== Glu-Gln ==

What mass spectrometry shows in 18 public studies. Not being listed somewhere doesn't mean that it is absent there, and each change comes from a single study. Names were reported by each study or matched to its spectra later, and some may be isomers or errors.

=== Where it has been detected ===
• A549 cells (Homo sapiens)  2 studies
• larva (Danio rerio)  1 study
• cultured cells (Eggerthella lenta)  1 study
• cultured cells (Fusobacterium nucleatum)  1 study
• jejunum lumen (Homo sapiens)  1 study
• blood serum (Homo sapiens)  1 study
• HOG cells (Homo sapiens)  1 study
• intestinal lumen (Homo sapiens)  1 study
• stool (Homo sapiens)  1 study
• neutrophils (Homo sapiens)  1 study
• A549 cells (Homo sapiens with Rickettsia parkeri)  1 study
• urine (Homo sapiens)  1 study
• blood plasma (Homo sapiens)  1 study
• glioma stem cells (Homo sapiens)  1 study
• blood plasma (Mus musculus)  1 study
• lung airways (Mus musculus)  1 study
• cecal contents (Mus musculus)  1 study
• cecal contents (Mus musculus with Eggerthella lenta)  1 study
• large intestine contents (Mus musculus)  1 study
• large intestine contents (Mus musculus with Eggerthella lenta)  1 study
• small intestine contents (Mus musculus)  1 study
• small intestine contents (Mus musculus with Eggerthella lenta)  1 study
• cerebral cortex (Mus musculus)  1 study
• adult female worms (Schistosoma mansoni)  1 study
• feces (microbial community with Homo sapiens)  1 study

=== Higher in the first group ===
• Rickettsia parkeri infection (4 days) vs mock-infected [human A549 cells]: 3.5× (n=5)

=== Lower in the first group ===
• immediately after sprint-interval exercise vs before exercise [blood plasma of untrained adult men in the sprint-interval exercise arm]: 1.8× (n=10)